tha1 Threonine aldolase 1, Danio rerio

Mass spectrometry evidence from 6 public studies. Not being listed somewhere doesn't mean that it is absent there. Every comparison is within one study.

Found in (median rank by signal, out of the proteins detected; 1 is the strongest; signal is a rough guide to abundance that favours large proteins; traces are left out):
PAC2 cells — no. 1600 of 6400 (1 study)
embryo — no. 1500 of 3800 (1 study)
sperm — no. 1700 of 4700 (1 study)
atrium — no. 1800 of 5300 (1 study)
liver — no. 1900 of 5200 (1 study)
ventricle — no. 2000 of 5000 (1 study)
larval trunk — no. 4800 of 6800 (1 study)